# SPR1, Protein SPIRAL1 in Arabidopsis thaliana [Q9SJW3]

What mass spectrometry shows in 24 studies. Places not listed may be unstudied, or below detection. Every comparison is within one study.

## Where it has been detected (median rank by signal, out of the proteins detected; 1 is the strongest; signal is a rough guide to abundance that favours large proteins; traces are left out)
cell suspension culture: #690 of 4800 (1 study)
cultured cells: #950 of 3500 (3 studies, 160 to 2000)
seedling: #1500 of 5000 (8 studies, middle half 1300 to 1900)
whole plant: #2200 of 4900 (3 studies, 1800 to 3300)
leaf: #1700 of 2900 (4 studies, 1200 to 1900)
rosette: #2500 of 4000 (2 studies, 1300 to 3700)

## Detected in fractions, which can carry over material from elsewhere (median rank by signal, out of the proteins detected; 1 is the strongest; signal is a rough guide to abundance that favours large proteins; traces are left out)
hypocotyl, cytosol: #720 of 2900 (1 study)

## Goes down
phosphate vs phosphate-starved — Arabidopsis thaliana suspension cell cultures — 1.6x (n=4)
phosphite vs phosphate-starved — Arabidopsis thaliana suspension cell cultures — 1.8x (n=4)
24 h white light vs 0 h (etiolated) — whole seedlings of Arabidopsis thaliana Col-0 grown 3 days in the dark — 2.6x (n=3)
48 h white light vs 0 h (etiolated) — whole seedlings of Arabidopsis thaliana Col-0 grown 3 days in the dark — 2.1x (n=3)
carbon starvation vs control with carbon — Arabidopsis thaliana Col-0 plants — 3.3x (n=4)
nitrogen starvation vs control with nitrogen — Arabidopsis thaliana Col-0 plants — 3.3x (n=4)
carbon starvation vs control with carbon, in atg5 knockout — Arabidopsis thaliana plants — 2.6x (n=4)
nitrogen starvation vs control with nitrogen, in atg5 knockout — Arabidopsis thaliana plants — 5.6x (n=4); this study has 4 more such comparisons

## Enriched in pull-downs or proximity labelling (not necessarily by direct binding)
MKK1-TurboID pull-down vs TurboID alone — streptavidin-enriched biotinylated proteins from aerial parts of estradiol-induced transgenic Arabidopsis thaliana plants — quantified only in MKK1-TurboID (n=3)
GBPL3-TurboID-3HA pull-down vs wild-type control pull-down — streptavidin pull-downs from biotin-treated 7-day-old Arabidopsis thaliana seedlings — quantified only in GBPL3 bait (n=2)